**Zea mays LOC100276451 (Uncharacterized protein)**

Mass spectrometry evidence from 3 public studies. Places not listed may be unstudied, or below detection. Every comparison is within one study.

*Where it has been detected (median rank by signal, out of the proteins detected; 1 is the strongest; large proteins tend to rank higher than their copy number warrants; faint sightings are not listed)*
- leaf (Zea mays with Bipolaris maydis) [rank 440 of 680 (1 study)]
- root [rank 2700 of 5200 (1 study)]

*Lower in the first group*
- leaves of drought-sensitive popcorn inbred line L61 (Zea mays var. everta) | water stress vs well-watered | 3x (n=3)